Title: Bordetella pertussis Lipoprotein (BP2886)

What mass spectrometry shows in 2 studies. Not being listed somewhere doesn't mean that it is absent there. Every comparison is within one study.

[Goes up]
* Bordetella pertussis Tohama I cells grown in Stainer-Scholte medium | 50 mM MgSO4 modulating conditions vs non-modulating conditions, in wild type | 3.8× (n=5)

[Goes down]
* Bordetella pertussis Tohama I cultured in Steiner-Scholte medium | hfq deletion vs wild type, both in iron-replete medium | quantified only in WT iron-replete (n=4)
* Bordetella pertussis Tohama I cultured in Steiner-Scholte medium | hfq deletion vs wild type, both in iron-depleted medium | quantified only in WT iron-depleted (n=4)